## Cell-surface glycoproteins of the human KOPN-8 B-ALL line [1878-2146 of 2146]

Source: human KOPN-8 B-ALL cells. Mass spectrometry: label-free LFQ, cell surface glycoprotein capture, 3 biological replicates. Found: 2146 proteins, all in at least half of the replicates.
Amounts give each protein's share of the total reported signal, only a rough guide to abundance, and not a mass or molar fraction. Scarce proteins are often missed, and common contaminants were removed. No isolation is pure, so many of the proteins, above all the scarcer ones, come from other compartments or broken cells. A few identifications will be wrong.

1878. PCLAF (PCNA-associated factor) — 14 ppm, annotated in: nucleus and cytoplasm
1879. STRAP (Serine-threonine kinase receptor-associated protein) — 14 ppm, annotated in: cytoplasm and nucleus
1880. MCOLN2 (Mucolipin-2) — 14 ppm, annotated in: cell membrane and late endosome membrane
1881. HADH (Hydroxyacyl-coenzyme A dehydrogenase, mitochondrial) — 14 ppm, annotated in: mitochondrion
1882. LARP4B (La-related protein 4B) — 14 ppm, annotated in: cytoplasm and cytosol
1883. SLC7A11 (Cystine/glutamate transporter) — 14 ppm, annotated in: cell membrane and cell projection
1884. AGPAT5 (1-acyl-sn-glycerol-3-phosphate acyltransferase epsilon) — 14 ppm, annotated in: endoplasmic reticulum and nucleus
1885. SCFD1 (Sec1 family domain-containing protein 1) — 14 ppm, annotated in: cytoplasm and endoplasmic reticulum
1886. NOL10 (Nucleolar protein 10) — 14 ppm, annotated in: nucleus and nucleolus
1887. HARS2 (Histidine--tRNA ligase, mitochondrial) — 14 ppm, annotated in: mitochondrion
1888. MRPL4 (Large ribosomal subunit protein uL4m) — 14 ppm, annotated in: mitochondrion
1889. MKRN2 (E3 ubiquitin-protein ligase makorin-2) — 14 ppm, annotated in: cytoplasm and nucleus
1890. IGHD (Immunoglobulin heavy constant delta) — 13 ppm, annotated in: secreted and cell membrane
1891. HTT (Huntingtin) — 13 ppm, annotated in: cytoplasm and nucleus
1892. CLINT1 (Clathrin interactor 1) — 13 ppm, annotated in: cytoplasm and perinuclear region
1893. NXF1 (Nuclear RNA export factor 1) — 13 ppm, annotated in: nucleus and nucleoplasm
1894. CCM2 (Cerebral cavernous malformations 2 protein) — 13 ppm, annotated in: cytoplasm
1895. FKBP5 (Peptidyl-prolyl cis-trans isomerase FKBP5) — 13 ppm, annotated in: cytoplasm and nucleus
1896. EXOC3 (Exocyst complex component 3) — 13 ppm, annotated in: cytoplasm and perinuclear region
1897. SNX6 (Sorting nexin-6) — 13 ppm, annotated in: early endosome and early endosome membrane
1898. AIFM1 (Apoptosis-inducing factor 1, mitochondrial) — 13 ppm, annotated in: mitochondrion and cytoplasm
1899. COX15 (Heme A synthase COX15) — 13 ppm, annotated in: mitochondrion
1900. ERAL1 (GTPase Era, mitochondrial) — 13 ppm, annotated in: mitochondrion
1901. MRPL38 (Large ribosomal subunit protein mL38) — 13 ppm, annotated in: mitochondrion
1902. NIPSNAP2 (Protein NipSnap homolog 2) — 13 ppm, annotated in: mitochondrion
1903. LMAN1 (Protein ERGIC-53) — 13 ppm, annotated in: endoplasmic reticulum and Golgi
1904. MRPS30 (Large ribosomal subunit protein mL65) — 13 ppm, annotated in: mitochondrion
1905. RABL3 (Rab-like protein 3) — 13 ppm
1906. CDC45 (Cell division control protein 45 homolog) — 13 ppm, annotated in: nucleus and chromosome
1907. VRK1 (Serine/threonine-protein kinase VRK1) — 13 ppm, annotated in: nucleus and cytoplasm
1908. IMP4 (U3 small nucleolar ribonucleoprotein protein IMP4) — 13 ppm, annotated in: nucleus and nucleolus
1909. CUL1 (Cullin-1) — 13 ppm
1910. CIAO2B (Cytosolic iron-sulfur assembly component 2B) — 13 ppm, annotated in: nucleus and cytoplasm
1911. WARS1 (Tryptophan--tRNA ligase, cytoplasmic) — 13 ppm, annotated in: cytoplasm
1912. OLA1 (Obg-like ATPase 1) — 13 ppm, annotated in: cytoplasm and nucleus
1913. MRPL17 (Large ribosomal subunit protein bL17m) — 13 ppm, annotated in: mitochondrion
1914. DUSP11 (RNA/RNP complex-1-interacting phosphatase) — 13 ppm, annotated in: nucleus
1915. MGAT1 (Alpha-1,3-mannosyl-glycoprotein 2-beta-N-acetylglucosaminyltransferase) — 13 ppm, annotated in: Golgi and cytoplasm
1916. RAVER1 (Ribonucleoprotein PTB-binding 1) — 13 ppm, annotated in: nucleus and cytoplasm
1917. MYO1C (Unconventional myosin-Ic) — 13 ppm, annotated in: cytoplasm and nucleus
1918. LRFN2 (Leucine-rich repeat and fibronectin type-III domain-containing protein 2) — 13 ppm, annotated in: membrane and synapse
1919. SENP1 (Sentrin-specific protease 1) — 13 ppm, annotated in: nucleus and cytoplasm
1920. LRRC58 (Leucine-rich repeat-containing protein 58) — 13 ppm
1921. EIF2B3 (Translation initiation factor eIF2B subunit gamma) — 12 ppm, annotated in: cytoplasm and cytosol
1922. CAPZA2 (F-actin-capping protein subunit alpha-2) — 12 ppm
1923. NOL11 (Nucleolar protein 11) — 12 ppm, annotated in: nucleus and nucleolus
1924. INTS4 (Integrator complex subunit 4) — 12 ppm, annotated in: nucleus and cytoplasm
1925. TPX2 (Targeting protein for Xklp2) — 12 ppm, annotated in: nucleus and cytoplasm
1926. TESC (Calcineurin B homologous protein 3) — 12 ppm, annotated in: nucleus and cytoplasm
1927. DDR1 (Epithelial discoidin domain-containing receptor 1) — 12 ppm, annotated in: cell membrane and secreted
1928. MRPS24 (Small ribosomal subunit protein uS3m) — 12 ppm, annotated in: mitochondrion
1929. DDX27 (Probable ATP-dependent RNA helicase DDX27) — 12 ppm, annotated in: nucleus and nucleolus
1930. DCTN5 (Dynactin subunit 5) — 12 ppm, annotated in: cytoplasm and cytoskeleton
1931. AIP (AH receptor-interacting protein) — 12 ppm, annotated in: cytoplasm
1932. STK4 (Serine/threonine-protein kinase 4) — 12 ppm, annotated in: cytoplasm and nucleus
1933. CLEC11A (C-type lectin domain family 11 member A) — 12 ppm, annotated in: cytoplasm and secreted
1934. PRKACB (cAMP-dependent protein kinase catalytic subunit beta) — 12 ppm, annotated in: cytoplasm and cell membrane
1935. UXS1 (UDP-glucuronic acid decarboxylase 1) — 12 ppm, annotated in: Golgi
1936. SRP9 (Signal recognition particle 9 kDa protein) — 12 ppm, annotated in: cytoplasm
1937. DERL2 (Derlin-2) — 12 ppm, annotated in: endoplasmic reticulum
1938. ZFP91 (E3 ubiquitin-protein ligase ZFP91) — 12 ppm, annotated in: nucleus
1939. SLC35E1 (Solute carrier family 35 member E1) — 12 ppm, annotated in: membrane
1940. CIP2A (Protein CIP2A) — 12 ppm, annotated in: cytoplasm and chromosome
1941. NDUFAB1 (Acyl carrier protein, mitochondrial) — 12 ppm, annotated in: mitochondrion
1942. CYBA (Cytochrome b-245 light chain) — 12 ppm, annotated in: cell membrane
1943. GBA1 (Lysosomal acid glucosylceramidase) — 12 ppm, annotated in: lysosome
1944. ULBP2/RAET1L/RAET1G (UL16-binding protein 2) — 12 ppm, annotated in: cell membrane and endoplasmic reticulum
1945. B3GAT3 (Galactosylgalactosylxylosylprotein 3-beta-glucuronosyltransferase 3) — 12 ppm, annotated in: Golgi
1946. GPR68 (G-protein coupled receptor 68) — 12 ppm, annotated in: cell membrane
1947. SUCLA2 (Succinate--CoA ligase [ADP-forming] subunit beta, mitochondrial) — 12 ppm, annotated in: mitochondrion
1948. ALDH16A1 (Aldehyde dehydrogenase family 16 member A1) — 12 ppm
1949. NRP2 (Neuropilin-2) — 12 ppm, annotated in: membrane and secreted
1950. MRPL28 (Large ribosomal subunit protein bL28m) — 12 ppm, annotated in: mitochondrion
1951. ATL2 (Atlastin-2) — 12 ppm, annotated in: endoplasmic reticulum
1952. LRCH3 (DISP complex protein LRCH3) — 12 ppm, annotated in: cytoplasm
1953. DHCR7 (7-dehydrocholesterol reductase) — 12 ppm, annotated in: endoplasmic reticulum
1954. TMT1A (Thiol S-methyltransferase TMT1A) — 12 ppm, annotated in: lipid droplet and endoplasmic reticulum
1955. ARHGAP11A/ARHGAP11B (Rho GTPase-activating protein 11A) — 12 ppm, annotated in: nucleus
1956. PRDX4 (Peroxiredoxin-4) — 12 ppm, annotated in: cytoplasm and endoplasmic reticulum
1957. ECHS1 (Enoyl-CoA hydratase, mitochondrial) — 12 ppm, annotated in: mitochondrion
1958. ADA2 (Adenosine deaminase 2) — 12 ppm, annotated in: secreted
1959. MON2 (Protein MON2 homolog) — 12 ppm, annotated in: early endosome membrane
1960. BIRC6 (Dual E2 ubiquitin-conjugating enzyme/E3 ubiquitin-protein ligase BIRC6) — 12 ppm, annotated in: Golgi and endosome
1961. MPC2 (Mitochondrial pyruvate carrier 2) — 12 ppm, annotated in: mitochondrion
1962. TNFRSF10B (Tumor necrosis factor receptor superfamily member 10B) — 12 ppm, annotated in: membrane
1963. SMARCAD1 (SWI/SNF-related matrix-associated actin-dependent regulator of chromatin subfamily A containing DEAD/H box 1) — 12 ppm, annotated in: nucleus and chromosome
1964. POLD2 (DNA polymerase delta subunit 2) — 12 ppm, annotated in: nucleus
1965. ABCA7 (Phospholipid-transporting ATPase ABCA7) — 12 ppm, annotated in: cell membrane and Golgi
1966. RAB29 (Ras-related protein Rab-7L1) — 11 ppm, annotated in: cell membrane and cytoplasm
1967. PCYOX1L (Prenylcysteine oxidase 1-like) — 11 ppm, annotated in: secreted
1968. MRPS2 (Small ribosomal subunit protein uS2m) — 11 ppm, annotated in: mitochondrion
1969. SLC25A32 (Solute carrier family 25 member 32) — 11 ppm, annotated in: mitochondrion
1970. TBC1D10B (TBC1 domain family member 10B) — 11 ppm, annotated in: cytoplasm and cell membrane
1971. ACADM (Medium-chain specific acyl-CoA dehydrogenase, mitochondrial) — 11 ppm, annotated in: mitochondrion
1972. CCNT1 (Cyclin-T1) — 11 ppm, annotated in: nucleus
1973. JAK3 (Tyrosine-protein kinase JAK3) — 11 ppm, annotated in: endomembrane system and cytoplasm
1974. ACO2 (Aconitate hydratase, mitochondrial) — 11 ppm, annotated in: mitochondrion
1975. H2BC21/H2BC3/H2BC17/… (Histone H2B type 2-E) — 11 ppm, annotated in: nucleus and chromosome
1976. MAPK1 (Mitogen-activated protein kinase 1) — 11 ppm, annotated in: cytoplasm and cytoskeleton
1977. HDHD5 (Haloacid dehalogenase-like hydrolase domain-containing 5) — 11 ppm
1978. UBA5 (Ubiquitin-like modifier-activating enzyme 5) — 11 ppm, annotated in: cytoplasm and nucleus
1979. GAPVD1 (GTPase-activating protein and VPS9 domain-containing protein 1) — 11 ppm, annotated in: membrane and endosome
1980. PIK3CD (Phosphatidylinositol 4,5-bisphosphate 3-kinase catalytic subunit delta isoform) — 11 ppm, annotated in: cytoplasm
1981. PRPSAP2 (Phosphoribosyl pyrophosphate synthase-associated protein 2) — 11 ppm
1982. RANGAP1 (Ran GTPase-activating protein 1) — 11 ppm, annotated in: cytoplasm and nucleus
1983. SDR39U1 (Epimerase family protein SDR39U1) — 11 ppm
1984. PTPMT1 (Phosphatidylglycerophosphatase and protein-tyrosine phosphatase 1) — 11 ppm, annotated in: mitochondrion
1985. EWSR1 (RNA-binding protein EWS) — 11 ppm, annotated in: nucleus and cytoplasm
1986. STAT6 (Signal transducer and activator of transcription 6) — 11 ppm, annotated in: cytoplasm and nucleus
1987. TBXAS1 (Thromboxane-A synthase) — 11 ppm, annotated in: endoplasmic reticulum
1988. IQSEC1 (IQ motif and SEC7 domain-containing protein 1) — 11 ppm, annotated in: cytoplasm and nucleus
1989. RAD51 (DNA repair protein RAD51 homolog 1) — 11 ppm, annotated in: nucleus and cytoplasm
1990. CDC20 (Cell division cycle protein 20 homolog) — 11 ppm, annotated in: cytoplasm and cytoskeleton
1991. SLC11A2 (Natural resistance-associated macrophage protein 2) — 11 ppm, annotated in: early endosome membrane and apical cell membrane
1992. MRPL47 (Large ribosomal subunit protein uL29m) — 11 ppm, annotated in: mitochondrion
1993. WAS (Actin nucleation-promoting factor WAS) — 11 ppm, annotated in: cytoplasm and cytoskeleton
1994. APAF1 (Apoptotic protease-activating factor 1) — 10 ppm, annotated in: cytoplasm
1995. TRAPPC8 (Trafficking protein particle complex subunit 8) — 10 ppm, annotated in: Golgi
1996. SLCO4A1 (Solute carrier organic anion transporter family member 4A1) — 10 ppm, annotated in: cell membrane
1997. AARS2 (Alanine--tRNA ligase, mitochondrial) — 10 ppm, annotated in: mitochondrion
1998. TXNDC12 (Thioredoxin domain-containing protein 12) — 10 ppm, annotated in: endoplasmic reticulum
1999. AP1S1 (AP-1 complex subunit sigma-1A) — 10 ppm, annotated in: Golgi and cytoplasmic vesicle membrane
2000. FUS (RNA-binding protein FUS) — 10 ppm, annotated in: nucleus
2001. HSPA13 (Heat shock 70 kDa protein 13) — 10 ppm, annotated in: microsome and endoplasmic reticulum
2002. CARMIL2 (Capping protein, Arp2/3 and myosin-I linker protein 2) — 10 ppm, annotated in: cytoplasm and cytoskeleton
2003. MAGED2 (Melanoma-associated antigen D2) — 10 ppm
2004. DRG1 (Developmentally-regulated GTP-binding protein 1) — 10 ppm, annotated in: nucleus and cytoplasm
2005. FASTKD1 (FAST kinase domain-containing protein 1, mitochondrial) — 10 ppm, annotated in: mitochondrion
2006. TMIGD2 (Transmembrane and immunoglobulin domain-containing protein 2) — 10 ppm, annotated in: cell membrane
2007. NPM3 (Nucleoplasmin-3) — 10 ppm, annotated in: nucleus and nucleolus
2008. CKAP2 (Cytoskeleton-associated protein 2) — 10 ppm, annotated in: cytoplasm and cytoskeleton
2009. CHERP (Calcium homeostasis endoplasmic reticulum protein) — 10 ppm, annotated in: cytoplasm and perinuclear region
2010. PIK3C3 (Phosphatidylinositol 3-kinase catalytic subunit type 3) — 10 ppm, annotated in: midbody and late endosome
2011. NBAS (NBAS subunit of NRZ tethering complex) — 10 ppm, annotated in: cytoplasm and endoplasmic reticulum
2012. PIK3R4 (Phosphoinositide 3-kinase regulatory subunit 4) — 9.9 ppm, annotated in: late endosome and cytoplasmic vesicle
2013. POLR2L (DNA-directed RNA polymerases I, II, and III subunit RPABC5) — 9.9 ppm, annotated in: nucleus and nucleolus
2014. MLF2 (Myeloid leukemia factor 2) — 9.9 ppm, annotated in: cytoplasm and nucleus
2015. LAP3 (Cytosol aminopeptidase) — 9.8 ppm, annotated in: cytoplasm
2016. UQCR10 (Cytochrome b-c1 complex subunit 9) — 9.8 ppm, annotated in: mitochondrion
2017. MLEC (Malectin) — 9.7 ppm, annotated in: endoplasmic reticulum
2018. ECI1 (Enoyl-CoA delta isomerase 1, mitochondrial) — 9.6 ppm, annotated in: mitochondrion
2019. NSDHL (Sterol-4-alpha-carboxylate 3-dehydrogenase, decarboxylating) — 9.6 ppm, annotated in: endoplasmic reticulum and lipid droplet
2020. WDR76 (WD repeat-containing protein 76) — 9.6 ppm
2021. RFT1 (Man(5)GlcNAc(2)-PP-dolichol translocation protein RFT1) — 9.5 ppm, annotated in: endoplasmic reticulum
2022. KDM1A (Lysine-specific histone demethylase 1A) — 9.5 ppm, annotated in: nucleus and chromosome
2023. ITCH (E3 ubiquitin-protein ligase Itchy homolog) — 9.4 ppm, annotated in: cell membrane and cytoplasm
2024. GFM1 (Elongation factor G, mitochondrial) — 9.3 ppm, annotated in: mitochondrion
2025. ARAP1 (Arf-GAP with Rho-GAP domain, ANK repeat and PH domain-containing protein 1) — 9.3 ppm, annotated in: cytoplasm and Golgi
2026. TYRO3 (Tyrosine-protein kinase receptor TYRO3) — 9.3 ppm, annotated in: cell membrane
2027. ACTN1 (Alpha-actinin-1) — 9.2 ppm, annotated in: cytoplasm and cytoskeleton
2028. WDR43 (WD repeat-containing protein 43) — 9.2 ppm, annotated in: nucleus and nucleolus
2029. PRCP (Lysosomal Pro-X carboxypeptidase) — 9.2 ppm, annotated in: lysosome
2030. EXOC6 (Exocyst complex component 6) — 9.1 ppm, annotated in: cytoplasm and perinuclear region
2031. NLRX1 (NLR family member X1) — 9.1 ppm, annotated in: mitochondrion
2032. MX1 (Interferon-induced GTP-binding protein Mx1) — 9.1 ppm, annotated in: cytoplasm and endoplasmic reticulum
2033. RAP2B (Ras-related protein Rap-2b) — 9.1 ppm, annotated in: recycling endosome membrane
2034. RRAGC/RRAGD (Ras-related GTP-binding protein C) — 9 ppm, annotated in: cytoplasm and nucleus
2035. RAB22A (Ras-related protein Rab-22A) — 9 ppm, annotated in: endosome membrane and cell membrane
2036. SLC25A24 (Mitochondrial adenyl nucleotide antiporter SLC25A24) — 9 ppm, annotated in: mitochondrion
2037. ZNF579 (Zinc finger protein 579) — 9 ppm, annotated in: nucleus
2038. TUT1 (Speckle targeted PIP5K1A-regulated poly(A) polymerase) — 8.9 ppm, annotated in: nucleus and nucleolus
2039. TAMM41 (Phosphatidate cytidylyltransferase, mitochondrial) — 8.9 ppm, annotated in: mitochondrion
2040. STOM (Stomatin) — 8.8 ppm, annotated in: cell membrane and cytoplasm
2041. PSMD8 (26S proteasome non-ATPase regulatory subunit 8) — 8.7 ppm
2042. SEC61B (Protein transport protein Sec61 subunit beta) — 8.7 ppm, annotated in: endoplasmic reticulum
2043. ATRX (Transcriptional regulator ATRX) — 8.6 ppm, annotated in: nucleus and chromosome
2044. SHCBP1 (SHC SH2 domain-binding protein 1) — 8.5 ppm, annotated in: midbody and cytoplasm
2045. CSTB (Cystatin-B) — 8.5 ppm, annotated in: cytoplasm and nucleus
2046. VPS51 (Vacuolar protein sorting-associated protein 51 homolog) — 8.5 ppm, annotated in: Golgi and recycling endosome
2047. SETD1A (Histone-lysine N-methyltransferase SETD1A) — 8.4 ppm, annotated in: nucleus and chromosome
2048. EMC3 (ER membrane protein complex subunit 3) — 8.4 ppm, annotated in: endoplasmic reticulum
2049. FCF1 (rRNA-processing protein FCF1 homolog) — 8.3 ppm, annotated in: nucleus and nucleolus
2050. DCHS1 (Protocadherin-16) — 8.3 ppm, annotated in: cell membrane
2051. PTK2 (Focal adhesion kinase 1) — 8.3 ppm, annotated in: cell junction and focal adhesion
2052. DGLUCY (D-glutamate cyclase, mitochondrial) — 8.3 ppm, annotated in: mitochondrion
2053. FNBP1 (Formin-binding protein 1) — 8.3 ppm, annotated in: cytoplasm and cytoskeleton
2054. TRAFD1 (TRAF-type zinc finger domain-containing protein 1) — 8.3 ppm
2055. ERBIN (Erbin) — 8.2 ppm, annotated in: cell junction and hemidesmosome
2056. PPAN (Suppressor of SWI4 1 homolog) — 8.2 ppm, annotated in: nucleus and nucleolus
2057. NKAP (NF-kappa-B-activating protein) — 8.2 ppm, annotated in: nucleus
2058. ARFGEF2 (Brefeldin A-inhibited guanine nucleotide-exchange protein 2) — 8.2 ppm, annotated in: cytoplasm and membrane
2059. NRCAM (Neuronal cell adhesion molecule) — 8.2 ppm, annotated in: cell membrane and cell projection
2060. CCDC28A (Coiled-coil domain-containing protein 28A) — 8.1 ppm
2061. DTYMK (Thymidylate kinase) — 8.1 ppm
2062. KEAP1 (Kelch-like ECH-associated protein 1) — 8 ppm, annotated in: cytoplasm and nucleus
2063. ZNF592 (Zinc finger protein 592) — 7.9 ppm, annotated in: nucleus
2064. MCU (Calcium uniporter protein, mitochondrial) — 7.9 ppm, annotated in: mitochondrion
2065. CLASP2 (CLIP-associating protein 2) — 7.9 ppm, annotated in: cytoplasm and cytoskeleton
2066. RASA2 (Ras GTPase-activating protein 2) — 7.8 ppm, annotated in: cytoplasm and perinuclear region
2067. KCMF1 (E3 ubiquitin-protein ligase KCMF1) — 7.8 ppm, annotated in: cytoplasm and late endosome
2068. CDC27 (Cell division cycle protein 27 homolog) — 7.8 ppm, annotated in: nucleus and cytoplasm
2069. CHD7 (Chromodomain-helicase-DNA-binding protein 7) — 7.8 ppm, annotated in: nucleus and nucleolus
2070. TAF1/TAF1L (Transcription initiation factor TFIID subunit 1) — 7.8 ppm, annotated in: nucleus
2071. RCC1 (Regulator of chromosome condensation) — 7.8 ppm, annotated in: nucleus and chromosome
2072. SQSTM1 (Sequestosome-1) — 7.7 ppm, annotated in: cytoplasmic vesicle and autophagosome
2073. DNPEP (Aspartyl aminopeptidase) — 7.6 ppm, annotated in: cytoplasm
2074. HDDC2 (5'-deoxynucleotidase HDDC2) — 7.6 ppm
2075. MRPS23 (Small ribosomal subunit protein mS23) — 7.6 ppm, annotated in: mitochondrion
2076. ATXN2 (Ataxin-2) — 7.6 ppm, annotated in: cytoplasm
2077. ITGAM (Integrin alpha-M) — 7.5 ppm, annotated in: cell membrane and membrane raft
2078. MYO1B (Unconventional myosin-Ib) — 7.5 ppm
2079. HIP1R (Huntingtin-interacting protein 1-related protein) — 7.5 ppm, annotated in: cytoplasm and perinuclear region
2080. PRDX5 (Peroxiredoxin-5, mitochondrial) — 7.5 ppm, annotated in: mitochondrion and cytoplasm
2081. BRIX1 (Ribosome biogenesis protein BRX1 homolog) — 7.5 ppm, annotated in: nucleus and nucleolus
2082. TTLL12 (Tubulin--tyrosine ligase-like protein 12) — 7.4 ppm, annotated in: cytoplasm and midbody
2083. PRRC2C (Protein PRRC2C) — 7.4 ppm, annotated in: cytoplasm and stress granule
2084. C2CD5 (C2 domain-containing protein 5) — 7.3 ppm, annotated in: cytoplasmic vesicle membrane and cytoplasm
2085. THOC6 (THO complex subunit 6) — 7.3 ppm, annotated in: nucleus
2086. MAP4K1 (Mitogen-activated protein kinase kinase kinase kinase 1) — 7.3 ppm
2087. ALG1 (Chitobiosyldiphosphodolichol beta-mannosyltransferase) — 7.2 ppm, annotated in: endoplasmic reticulum
2088. UCHL5 (Ubiquitin carboxyl-terminal hydrolase isozyme L5) — 7.2 ppm, annotated in: cytoplasm and nucleus
2089. S100A8 (Protein S100-A8) — 7.2 ppm, annotated in: secreted and cytoplasm
2090. NOP10 (H/ACA ribonucleoprotein complex subunit 3) — 7.2 ppm, annotated in: nucleus and nucleolus
2091. ZNF362 (Zinc finger protein 362) — 7.2 ppm, annotated in: nucleus
2092. SP1 (Transcription factor Sp1) — 7.2 ppm, annotated in: nucleus and cytoplasm
2093. CNOT11 (CCR4-NOT transcription complex subunit 11) — 7.2 ppm, annotated in: cytoplasm and nucleus
2094. PMPCA (Mitochondrial-processing peptidase subunit alpha) — 7 ppm, annotated in: mitochondrion
2095. EPHB3 (Ephrin type-B receptor 3) — 7 ppm, annotated in: cell membrane and cell projection
2096. PGM3 (Phosphoacetylglucosamine mutase) — 7 ppm
2097. USP14 (Ubiquitin carboxyl-terminal hydrolase 14) — 7 ppm, annotated in: cytoplasm and cell membrane
2098. STK38L (Serine/threonine-protein kinase 38-like) — 6.9 ppm, annotated in: cytoplasm and cytoskeleton
2099. SART1 (U4/U6.U5 tri-snRNP-associated protein 1) — 6.9 ppm, annotated in: nucleus
2100. ZBTB33 (Transcriptional regulator Kaiso) — 6.9 ppm, annotated in: nucleus and cytoplasm
2101. CS (Citrate synthase, mitochondrial) — 6.8 ppm, annotated in: mitochondrion
2102. MRPS18B (Small ribosomal subunit protein mS40) — 6.7 ppm, annotated in: mitochondrion
2103. BID (BH3-interacting domain death agonist) — 6.6 ppm, annotated in: cytoplasm and mitochondrion
2104. ZNF687 (Zinc finger protein 687) — 6.6 ppm, annotated in: cytoplasm and nucleus
2105. NPC1 (NPC intracellular cholesterol transporter 1) — 6.5 ppm, annotated in: late endosome membrane and lysosome
2106. PPAT (Amidophosphoribosyltransferase) — 6.3 ppm
2107. ERLEC1 (Endoplasmic reticulum lectin 1) — 6.3 ppm, annotated in: endoplasmic reticulum
2108. SCYL1 (N-terminal kinase-like protein) — 6.2 ppm, annotated in: cytoplasm and cytoskeleton
2109. PIGU (GPI-anchor transamidase component PIGU) — 6.2 ppm, annotated in: endoplasmic reticulum
2110. GTF3C1 (General transcription factor 3C polypeptide 1) — 6.2 ppm, annotated in: nucleus
2111. ANAPC1 (Anaphase-promoting complex subunit 1) — 6.1 ppm
2112. MED1 (Mediator of RNA polymerase II transcription subunit 1) — 6.1 ppm, annotated in: nucleus
2113. NAA15 (N-alpha-acetyltransferase 15, NatA auxiliary subunit) — 6.1 ppm, annotated in: cytoplasm and nucleus
2114. OTULIN (Ubiquitin thioesterase otulin) — 6 ppm, annotated in: cytoplasm
2115. PLEC (Plectin) — 5.9 ppm, annotated in: cytoplasm and cytoskeleton
2116. INTS2 (Integrator complex subunit 2) — 5.9 ppm, annotated in: nucleus and cytoplasm
2117. DRG2 (Developmentally-regulated GTP-binding protein 2) — 5.9 ppm, annotated in: nucleus and cytoplasm
2118. ALG6 (Dolichyl pyrophosphate Man9GlcNAc2 alpha-1,3-glucosyltransferase) — 5.9 ppm, annotated in: endoplasmic reticulum
2119. JCHAIN (Immunoglobulin J chain) — 5.9 ppm, annotated in: secreted
2120. DPP7 (Dipeptidyl peptidase 2) — 5.8 ppm, annotated in: lysosome and cytoplasmic vesicle
2121. TXNL1 (Thioredoxin-like protein 1) — 5.7 ppm, annotated in: cytoplasm and nucleus
2122. RDH11 (Retinol dehydrogenase 11) — 5.6 ppm, annotated in: endoplasmic reticulum
2123. PPP1R16B (Protein phosphatase 1 regulatory inhibitor subunit 16B) — 5.5 ppm, annotated in: cell membrane and nucleus
2124. RP2 (Protein XRP2) — 5.4 ppm, annotated in: cell membrane and cell projection
2125. CRKL (Crk-like protein) — 5.4 ppm
2126. ISG15 (Ubiquitin-like protein ISG15) — 5.4 ppm, annotated in: cytoplasm and secreted
2127. DIAPH2 (Protein diaphanous homolog 2) — 5.3 ppm, annotated in: cytoplasm and cytosol
2128. ARHGAP15 (Rho GTPase-activating protein 15) — 5.3 ppm, annotated in: cytoplasm and membrane
2129. ANAPC7 (Anaphase-promoting complex subunit 7) — 5.1 ppm, annotated in: cytoplasm and cytoskeleton
2130. POLR2J/POLR2J3/POLR2J2 (DNA-directed RNA polymerase II subunit RPB11-a) — 4.9 ppm, annotated in: nucleus
2131. CYFIP1 (Cytoplasmic FMR1-interacting protein 1) — 4.8 ppm, annotated in: cytoplasm and perinuclear region
2132. TRA2B (Transformer-2 protein homolog beta) — 4.7 ppm, annotated in: nucleus
2133. ATP5F1D (ATP synthase F(1) complex subunit delta, mitochondrial) — 4.7 ppm, annotated in: mitochondrion
2134. APEX1 (DNA repair nuclease/redox regulator APEX1) — 4.5 ppm, annotated in: nucleus and nucleolus
2135. RICTOR (Rapamycin-insensitive companion of mTOR) — 4.3 ppm, annotated in: cell membrane and endoplasmic reticulum
2136. VPS26B (Vacuolar protein sorting-associated protein 26B) — 3.8 ppm, annotated in: cytoplasm and membrane
2137. SNX8 (Sorting nexin-8) — 3.7 ppm, annotated in: early endosome membrane
2138. TGS1 (Trimethylguanosine synthase) — 3.6 ppm, annotated in: cytoplasm and nucleus
2139. ACOX1 (Peroxisomal acyl-coenzyme A oxidase 1) — 3.5 ppm, annotated in: peroxisome
2140. THYN1 (Thymocyte nuclear protein 1) — 3.3 ppm, annotated in: nucleus
2141. BRD1 (Bromodomain-containing protein 1) — 3.3 ppm, annotated in: nucleus and chromosome
2142. PARN (Poly(A)-specific ribonuclease PARN) — 3.3 ppm, annotated in: nucleus and cytoplasm
2143. CTDP1 (RNA polymerase II subunit A C-terminal domain phosphatase) — 3.2 ppm, annotated in: nucleus and cytoplasm
2144. PM20D2 (Xaa-Arg dipeptidase) — 2.9 ppm
2145. EHMT1 (Histone-lysine N-methyltransferase EHMT1) — 2.8 ppm, annotated in: nucleus and chromosome
2146. RRBP1 (Ribosome-binding protein 1) — 2.7 ppm, annotated in: endoplasmic reticulum